== Gtpbp3 5-taurinomethyluridine-[tRNA] synthase subunit GTPB3, mitochondrial in Rattus norvegicus ==

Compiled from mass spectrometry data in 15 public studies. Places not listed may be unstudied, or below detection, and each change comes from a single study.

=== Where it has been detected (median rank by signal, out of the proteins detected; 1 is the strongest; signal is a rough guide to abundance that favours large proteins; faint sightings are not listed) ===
* right ventricle — no. 2000 of 5300 (1 study)
* left ventricle — no. 2100 of 5400 (1 study)
* heart ventricle — no. 1500 of 2100 (1 study)
* heart left ventricle — no. 1800 of 3300 (2 studies, 1500 to 2200)
* right atrium — no. 2600 of 5700 (1 study)
* heart — no. 2400 of 4600 (5 studies, 1200 to 3800)
* left atrium — no. 2700 of 5600 (1 study)
* testis — no. 2000 of 2800 (1 study)
* kidney tubules — no. 2800 of 5900 (1 study)
* glomerulus — no. 3000 of 6200 (1 study)
* kidney — no. 4000 of 7600 (2 studies, 3800 to 4200)
* spinal cord — no. 4700 of 7100 (1 study)
* neurointermediate lobe of pituitary — no. 4600 of 6800 (1 study)

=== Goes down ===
* neonatal rat ventricular myocytes in culture | Tbx18 transduction vs GFP transduction | 1.4-fold (n=5)

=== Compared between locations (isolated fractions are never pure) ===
* heart tissue of rats | left atrium vs left ventricle | 1.7-fold lower (n=3)
* heart tissue of rats | right atrium vs right ventricle | 1.8-fold lower (n=3)